# Bos taurus 26S proteasome non-ATPase regulatory subunit 3 (PSMD3)

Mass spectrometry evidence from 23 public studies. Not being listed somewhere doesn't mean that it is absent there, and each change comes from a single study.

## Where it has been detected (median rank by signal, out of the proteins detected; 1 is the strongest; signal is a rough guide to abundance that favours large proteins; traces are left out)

* arcuate nucleus; rank 430 of 4300 (1 study)
* anterior pituitary; rank 500 of 3800 (1 study)
* kidney; rank 600 of 5200 (1 study)
* myoblasts; rank 600 of 4800 (1 study)
* rumen epithelium; rank 490 of 3000 (1 study)
* submandibular gland; rank 500 of 3100 (1 study)
* peripheral blood lymphocytes; rank 390 of 1900 (1 study)
* MDBK cells (Bos taurus with Caprine alphaherpesvirus 1); rank 520 of 3100 (1 study)
* MDBK cells; rank 530 of 3100 (1 study)
* 8-12 cell embryo; rank 480 of 1600 (1 study)
* granulosa cells; rank 790 of 4100 (1 study)
* blastocyst; rank 640 of 2200 (2 studies, 370 to 910)
* 4-6 cell embryo; rank 600 of 1600 (1 study)
* soft palate epithelial cells (Bos taurus with Foot-and-mouth disease virus); rank 780 of 2400 (1 study)
* oocytes; rank 480 of 840 (1 study)
* corpus luteum; rank 740 of 1700 (1 study)
* testis; rank 1200 of 4400 (1 study)
* milk somatic cells; rank 820 of 1500 (1 study)
* cerebral cortex; rank 770 of 1200 (1 study)
* cumulus cells; rank 1100 of 2100 (1 study)
* sperm; rank 980 of 1700 (3 studies, 960 to 1100)
* embryo; rank 1000 of 1700 (1 study)

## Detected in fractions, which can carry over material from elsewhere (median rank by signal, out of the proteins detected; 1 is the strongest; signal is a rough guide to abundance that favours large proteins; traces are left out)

* seminal plasma, extracellular vesicles; rank 440 of 1800 (1 study)

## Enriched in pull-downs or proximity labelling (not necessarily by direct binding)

* immunoprecipitates from bovine testis | MCP21 (anti-alpha2) pull-down vs OX8 control antibody pull-down | 5.8x (n=4)
* immunoprecipitates from bovine testis | anti-alpha4s pull-down vs OX8 control antibody pull-down | 3.8x (n=4)